# pdc3 (Pyruvate decarboxylase), Zea mays [Q8S4W9]

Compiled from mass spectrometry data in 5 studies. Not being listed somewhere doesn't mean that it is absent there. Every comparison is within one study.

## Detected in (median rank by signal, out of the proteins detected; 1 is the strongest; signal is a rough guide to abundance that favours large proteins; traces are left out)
- root (Zea mays with Herbaspirillum seropedicae) — no. 39 of 1000 (1 study)
- root — no. 170 of 1600 (2 studies, 44 to 300)
- embryo — no. 490 of 1700 (1 study)
- callus — no. 710 of 1400 (1 study)

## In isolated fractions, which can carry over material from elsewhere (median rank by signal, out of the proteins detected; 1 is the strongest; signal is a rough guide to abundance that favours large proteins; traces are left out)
- root apoplast, apoplastic fluid — no. 130 of 1200 (1 study)